Bos taurus SNX18 – Sorting nexin

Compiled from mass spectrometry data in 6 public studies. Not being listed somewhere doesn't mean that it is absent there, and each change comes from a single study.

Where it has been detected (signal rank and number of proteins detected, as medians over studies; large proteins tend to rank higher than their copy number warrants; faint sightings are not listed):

* MDBK cells (Bos taurus with Caprine alphaherpesvirus 1) — no. 760 of 3100 (1 study)
* MDBK cells — no. 790 of 3100 (1 study)
* granulosa cells — no. 1100 of 4100 (1 study)
* endometrial epithelial cells — no. 740 of 1700 (1 study)
* rumen epithelium — no. 2000 of 3000 (1 study)
* myoblasts — no. 2900 of 4800 (1 study)

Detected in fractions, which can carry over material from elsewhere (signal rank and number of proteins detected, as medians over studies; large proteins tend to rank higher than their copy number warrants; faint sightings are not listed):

* uterine fluid, extracellular vesicles — no. 530 of 2100 (1 study)